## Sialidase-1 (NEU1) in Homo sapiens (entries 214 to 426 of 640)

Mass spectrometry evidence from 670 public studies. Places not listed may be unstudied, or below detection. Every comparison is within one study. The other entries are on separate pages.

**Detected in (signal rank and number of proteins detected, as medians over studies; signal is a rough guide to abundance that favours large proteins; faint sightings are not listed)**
* hepatocytes | no. 2800 of 4800 (4 studies, 2100 to 3300)
* osteoblasts | no. 3400 of 7100 (1 study)
* ARPE-19 cells | no. 3300 of 6600 (2 studies, 3200 to 3300)
* 22Rv1 cells | no. 3100 of 5800 (4 studies, 2100 to 3600)
* kidney cortex | no. 3200 of 6200 (1 study)
* luminal progenitor cells | no. 3100 of 5800 (1 study)
* microglia | no. 3400 of 7200 (1 study)
* SCaBER cells | no. 3000 of 5400 (1 study)
* ovarian carcinoma | no. 2700 of 4400 (1 study)
* pericytes (Homo sapiens with Severe acute respiratory syndrome coronavirus 2) | no. 3300 of 6500 (1 study)
* kidney | no. 2700 of 4500 (3 studies, 1300 to 2800)
* pancreatic neuroendocrine neoplasm | no. 3400 of 7000 (1 study)
* KM12L4a cells | no. 3100 of 5600 (1 study)
* fibroblasts | no. 3400 of 7000 (4 studies, 1700 to 5000)
* AML cells | no. 3300 of 6600 (1 study)
* kidney tubular epithelial cells | no. 3900 of 9200 (1 study)
* pericytes | no. 3300 of 6500 (1 study)
* mesenchymal stem cells | no. 2900 of 5100 (4 studies, 1300 to 4400)
* cardiac endothelial cells | no. 3800 of 8400 (1 study)
* OV81.2 cells | no. 3500 of 7200 (1 study)
* A549 cells (Homo sapiens with Influenza A virus) | no. 3900 of 8800 (2 studies, 3200 to 4500)
* U937 cells | no. 3000 of 5400 (2 studies, 3000 to 3100)
* HEK293 cells | no. 3500 of 7200 (23 studies, middle half 2100 to 4400)
* iPSC-derived neurons | no. 3600 of 7500 (2 studies, 2600 to 4600)
* SW620 cells | no. 3400 of 6800 (3 studies, 3300 to 4200)
* colorectal tumor | no. 3800 of 8000 (2 studies, 3400 to 4100)
* PL-21 cells | no. 3200 of 5700 (1 study)
* MM6 cells | no. 3200 of 5900 (1 study)
* iPSC-derived astrocytes (Homo sapiens with JC polyomavirus) | no. 3700 of 7600 (1 study)
* MDA-MB-468 cells | no. 3500 of 6700 (3 studies, 2600 to 4400)
* fibroblasts (Homo sapiens with human cytomegalovirus) | no. 3400 of 6600 (1 study)
* T cells | no. 3100 of 5300 (2 studies, 3000 to 3200)
* CHME3 cells | no. 2600 of 3800 (1 study)
* A549 cells | no. 3700 of 7400 (13 studies, middle half 2900 to 4700)
* hTERT RPE-1 cells | no. 3600 of 7100 (3 studies, 2600 to 4600)
* pericytes (Homo sapiens with Human immunodeficiency virus 1 with Severe acute respiratory syndrome coronavirus 2) | no. 3400 of 6500 (1 study)
* SU.86.86 cells | no. 3800 of 7900 (1 study)
* SaOS-2 cells | no. 3600 of 7000 (1 study)
* ovarian clear cell carcinoma cells | no. 3400 of 6100 (1 study)
* QBI-293 cells | no. 3600 of 7000 (1 study)
* A431 cells | no. 3900 of 8000 (2 studies, 2900 to 4900)
* neural progenitor cells | no. 3800 of 7500 (2 studies, 2200 to 5300)
* lung | no. 4300 of 9800 (2 studies, 2600 to 6000)
* RH36 cells | no. 2900 of 4300 (1 study)
* induced neurons | no. 3800 of 7600 (3 studies, 2700 to 5500)
* pancreatic islets | no. 3700 of 6900 (1 study)
* MEL202 R625G-DEG cells | no. 3900 of 7900 (1 study)
* lentoid bodies | no. 4100 of 8700 (1 study)
* HSMM-C3 cells | no. 2900 of 4100 (1 study)
* KM12SM cells | no. 3600 of 6700 (1 study)
* pancreas | no. 3300 of 5400 (2 studies, 2900 to 3600)
* EOL-1 cells | no. 3400 of 5900 (1 study)
* HEK293T cells | no. 3800 of 7200 (17 studies, middle half 3500 to 4800)
* blood outgrowth endothelial cells | no. 4100 of 8300 (1 study)
* iPSC-derived midbrain dopaminergic neurons | no. 3700 of 6800 (2 studies, 3500 to 3900)
* embryonic stem cells | no. 4000 of 8100 (4 studies, 2800 to 5500)
* DKFZ-BT40 cells | no. 3400 of 5600 (1 study)
* neural stem cells | no. 4100 of 8400 (2 studies, 2800 to 5400)
* OPM-2 cells | no. 4000 of 8100 (1 study)
* LS174T cells | no. 3100 of 4700 (2 studies, 2300 to 3800)
* blastocyst | no. 3400 of 5800 (1 study)
* prostate cancer organoids | no. 3800 of 7100 (1 study)
* K562 cells | no. 3900 of 7500 (10 studies, middle half 2500 to 4200)
* DLD-1 cells | no. 4300 of 8900 (3 studies, 3800 to 4400)
* CD4+ T cells | no. 4000 of 7700 (2 studies, 3700 to 4200)
* prostate cancer cells | no. 4400 of 9600 (1 study)
* SUM159PT cells | no. 3400 of 5600 (4 studies, 2600 to 4100)
* lung tumor | no. 3700 of 6600 (2 studies, 3400 to 4100)
* breast tumor | no. 3100 of 4600 (1 study)
* KM12 cells | no. 3700 of 6700 (1 study)
* colon | no. 3500 of 5800 (2 studies, 2300 to 4700)
* myotubes | no. 3200 of 4800 (1 study)
* Panc-1 cells | no. 3700 of 6600 (5 studies, 2400 to 5100)
* RKO cells | no. 3700 of 6300 (2 studies, 3400 to 3900)
* HCCLM3 cells | no. 3500 of 5800 (1 study)
* GP2d cells | no. 3700 of 6200 (1 study)
* induced pluripotent stem cells | no. 4100 of 7900 (11 studies, middle half 3500 to 4700)
* giant cell tumor of bone cells | no. 3900 of 7000 (1 study)
* foreskin fibroblasts | no. 4400 of 9000 (1 study)
* OVCAR-3 cells | no. 4400 of 8700 (2 studies, 4300 to 4400)
* anterior lens capsule | no. 3500 of 5500 (1 study)
* skin organoid epidermis | no. 4000 of 7100 (1 study)
* A-498 cells | no. 4100 of 7400 (1 study)
* aortic endothelial cells | no. 4400 of 8600 (1 study)
* MOLM-13 cells | no. 3600 of 5800 (3 studies, 2200 to 4000)
* MIA PaCa-2 cells | no. 4400 of 8600 (1 study)
* renal proximal tubular epithelial cells | no. 3800 of 6400 (1 study)
* ovarian tumor | no. 4200 of 7700 (2 studies)
* LNCaP cells | no. 4200 of 7700 (2 studies, 4100 to 4300)
* SK-MEL-2 cells | no. 3900 of 6600 (1 study)
* Merkel cell carcinoma xenograft tumor (Homo sapiens with Mus musculus) | no. 5000 of 11000 (1 study)
* exocrine pancreas parenchyma | no. 3700 of 5900 (1 study)
* colon cancer cells | no. 3800 of 6100 (1 study)
* LPS141 cells | no. 4400 of 8200 (1 study)
* medulloblastoma | no. 4400 of 8200 (1 study)
* SH-SY5Y cells | no. 4300 of 8000 (6 studies, 2200 to 6500)
* KBM-7 cells | no. 4200 of 7500 (1 study)
* SKM-1 cells | no. 3800 of 6000 (1 study)
* medulloblastoma tumor | no. 4500 of 8300 (1 study)
* embryoid bodies | no. 4800 of 9500 (1 study)
* lung endothelial cells | no. 4500 of 8500 (1 study)
* gastric cancer cell lines | no. 4300 of 7500 (1 study)
* liver endothelial cells | no. 4500 of 8400 (1 study)
* SNU-C5 cells (Homo sapiens with Escherichia coli) | no. 4700 of 9100 (1 study)
* CD8+ CAR-T cells | no. 3900 of 6400 (1 study)
* HCT116 cells | no. 4700 of 8800 (4 studies, 4100 to 5100)
* kidney endothelial cells | no. 4600 of 8500 (1 study)
* renal proximal tubular epithelial cells (Homo sapiens with BK polyomavirus) | no. 4000 of 6400 (1 study)
* A673 cells | no. 3900 of 5900 (2 studies, 3500 to 4300)
* SNU-C5 cells | no. 4500 of 8000 (1 study)
* iPSC-derived myoblasts | no. 3800 of 5700 (1 study)
* BLM cells | no. 4400 of 7700 (1 study)
* HEL cells | no. 3800 of 5500 (1 study)
* SK-MEL-147 cells | no. 4600 of 8000 (1 study)
* cancer cell lines | no. 4300 of 6900 (2 studies)
* D283 Med cells | no. 5000 of 9600 (1 study)
* A375R cells | no. 3800 of 5600 (1 study)
* OCI-AML5 cells | no. 3900 of 5900 (1 study)
* AGS cells | no. 4100 of 6500 (2 studies, 3500 to 4800)
* cardiac organoids | no. 4200 of 6600 (1 study)
* SK-N-BE(2) cells | no. 4000 of 6000 (1 study)
* MDA-MB-231-LM2 cells | no. 3900 of 5600 (1 study)
* Hs 578T cells | no. 3900 of 5800 (1 study)
* organotypic epidermis | no. 4300 of 6700 (1 study)
* KG-1 cells | no. 4000 of 6000 (1 study)
* PSN1 cells | no. 4900 of 8900 (1 study)
* brain endothelial cells | no. 4800 of 8500 (1 study)
* HAP1 cells | no. 4600 of 7600 (5 studies, 1300 to 6400)
* thoracic aorta | no. 4300 of 6800 (1 study)
* iPSC-derived midbrain progenitor cells | no. 4300 of 6700 (1 study)
* HEK293 Flp-In cells | no. 4900 of 8400 (1 study)
* kidney tubulointerstitium | no. 4400 of 6800 (1 study)
* trophectoderm-like cells | no. 5000 of 8600 (1 study)
* A375 cells | no. 4800 of 8000 (5 studies, 3700 to 5400)
* NCI-H1568 cells | no. 4600 of 7200 (1 study)
* pancreatic cancer cells | no. 4300 of 6300 (3 studies, 2700 to 4600)
* cortical organoids | no. 4200 of 6100 (1 study)
* colorectal cancer organoids | no. 4300 of 6200 (1 study)
* H460 cells | no. 4500 of 6500 (1 study)
* exocrine pancreas | no. 4500 of 6700 (1 study)
* NCI-H660 cells | no. 5400 of 9500 (1 study)
* MCF7 and T47D cells | no. 4800 of 7400 (1 study)
* transplanted colon organoids | no. 4600 of 6700 (1 study)
* metastatic pancreatic ductal adenocarcinoma tumor | no. 4700 of 7000 (1 study)
* cerebral organoids | no. 4600 of 6800 (3 studies, 2000 to 4800)
* 1321N1 cells | no. 5800 of 11000 (1 study)
* COR-L24 cells | no. 5200 of 8500 (1 study)
* breast | no. 4800 of 7300 (1 study)
* skin tumor | no. 4500 of 6500 (1 study)
* HFFF2 cells | no. 4600 of 6700 (1 study)
* MCF10A cells | no. 4900 of 7400 (3 studies, 3700 to 6200)
* Jurkat cells | no. 5100 of 7700 (3 studies, 3200 to 5300)
* pancreatic tumor | no. 5200 of 8200 (2 studies, 5000 to 5500)
* synovial membrane | no. 4800 of 7000 (1 study)
* fibroblasts (Homo sapiens with Murine respirovirus) | no. 5100 of 7300 (1 study)
* 1BR3-hTERT cells | no. 5100 of 7400 (1 study)
* mobilized peripheral blood CD34+ cells | no. 5600 of 8300 (1 study)
* NCI-H929 cells | no. 5900 of 8500 (1 study)
* head and neck squamous cell carcinoma tumor | no. 6300 of 9200 (1 study)

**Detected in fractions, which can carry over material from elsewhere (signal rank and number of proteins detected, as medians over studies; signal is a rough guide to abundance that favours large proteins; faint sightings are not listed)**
* A549 cells, late endosomes (Homo sapiens with Influenza A virus) | no. 230 of 7200 (1 study)
* HEK293T cells, lysosomes | no. 150 of 2700 (1 study)
* IMR-90 cells, lysosomes | no. 130 of 1300 (1 study)
* urine, extracellular vesicles | no. 230 of 2700 (3 studies, 140 to 260)
* colorectal cancer organoids, culture medium | no. 340 of 3700 (1 study)
* RKO cells, culture medium | no. 260 of 2200 (1 study)
* Caco-2 cells, culture medium | no. 260 of 2100 (2 studies, 70 to 450)
* COLO 205 cells, culture medium | no. 300 of 2200 (1 study)
* MDA-MB-231 cells, culture medium | no. 320 of 2300 (2 studies, 220 to 420)
* PANC-1 cells, culture medium | no. 240 of 1200 (1 study)
* seminal plasma, extracellular vesicles | no. 190 of 720 (1 study)
* JEG-3 cells, extracellular vesicles (Homo sapiens with Zika virus) | no. 310 of 1600 (1 study)
* foreskin fibroblasts, nucleus | no. 530 of 4500 (1 study)
* HT-29 cells, culture medium | no. 370 of 2200 (1 study)
* LoVo cells, culture medium | no. 410 of 2100 (1 study)
* DiFi cells, extracellular nanoparticles | no. 320 of 1300 (1 study)
* JEG-3 cells, extracellular vesicles | no. 360 of 1600 (1 study)
* Caco-2 cells, extracellular vesicles | no. 390 of 1700 (1 study)
* HepG2 cells, culture medium | no. 320 of 1100 (1 study)
* MIHA cells, extracellular vesicles | no. 410 of 1800 (1 study)
* HEK293T cells, culture medium | no. 380 of 1600 (1 study)
* IMR-90 cells, soluble fraction | no. 860 of 7100 (1 study)
* brain microvascular endothelial cells, extracellular vesicles | no. 420 of 1500 (1 study)
* WI-26 fibroblasts, culture medium | no. 500 of 2000 (1 study)
* NCI-H358 tumoroids, extracellular matrix extract | no. 620 of 2500 (1 study)
* A549 cells, early endosomes (Homo sapiens with Influenza A virus) | no. 1200 of 7400 (1 study)
* BxPC-3 cells, culture medium | no. 760 of 2600 (1 study)
* MCF7 cells, extracellular vesicles | no. 780 of 2600 (1 study)
* IMR-90 cells, insoluble fraction | no. 1400 of 7300 (1 study)
* nasal epithelial cells, mucus | no. 1000 of 4000 (1 study)
* metastatic melanoma tissue, extracellular vesicles | no. 1300 of 6000 (1 study)
* bronchial epithelial cells, mucus | no. 1100 of 4000 (1 study)
* LS1034 cells, culture medium | no. 1600 of 5700 (1 study)

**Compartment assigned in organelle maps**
* lysosome | U2OS cells, Flp-In 293 cells, fibroblasts, liver, HEK293 cells, SGBS adipocytes, SGBS preadipocytes, iNeurons, A549 cells

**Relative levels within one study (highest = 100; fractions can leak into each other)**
* liver cancer cell lines 100, urinary tract cancer cells 79, central nervous system cancer cell lines 73, endometrium cancer cell lines 73, down to haematopoietic and lymphoid cancer cell lines 23
* HCC1569 cells 100, BT-549 cells 64, HCC1954 cells 55, HCC1187 cells 53, down to HCC1937 cells 38
* HCC1419 cells 100, MDA-MB-157 cells 57, T47D cells 48, MCF7 cells 31, down to CAL-51 cells 29
* SUM185PE cells 100, MDA-MB-231 cells 82, HCC2157 cells 77, MDA-MB-453 cells 63, down to HCC1937 cells 47
* hepatocytes 100, hepatic stellate cells 96, liver sinusoidal endothelial cells 80, Kupffer cells 19
* Mono-Mac-6 cells 100, U-937 cells 70, MM6 cells 64, PL-21 cells 63, down to HEL92.1.7 cells 10
* SH-4 cells 100, SK-MEL-3 cells 67, SK-MEL-1 cells 33, G-361 cells 25, down to A375 cells 6
* NALM-16 cells 100, TALL-104 cells 100, MOLT-16 cells 76, TMD5 cells 75, down to MOLT-3 cells 42
* TT cells 100, KYSE-270 cells 69, SU.86.86 cells 36, COR-L24 cells 19
* SK-N-AS cells 100, CAL-33 cells 61, HEK293T cells 39, Jurkat cells 31
* PLC/PRF/5 cells 100, Hep3B cells 70, HepG2 cells 46, Huh7 cells 30, down to SNU-182 cells 5
* NCI-H1975 cells 100, NCI-H2030 cells 63, MCF7 cells 41, LPS141 cells 31, down to Jurkat cells 17
* GAMG cells 100, HepG2 cells 83, U2OS cells 21, RKO cells 9, down to Jurkat cells 2
* GIN31 cells 100, GIN8 cells 62, GIN28 cells 33, astrocytes 20
* GIN31 cells membranes 100, GIN8 cells membranes 91, GIN28 cells membranes 27, astrocytes membranes 7
* JHOC-5 cells 100, KURAMOCHI cells 59, IGROV1 cells 56, CaOV3 cells 47, down to OVSAHO cells 21
* fractions of neural stem cells: cytosol 100, whole 89, nucleus 43
* MOLM-16 cells 100, NOMO-1 cells 87, K562 cells 42
* fractions of HEK293T cells: REEP5-positive ER membrane vesicles 100, microsomes 47, whole 28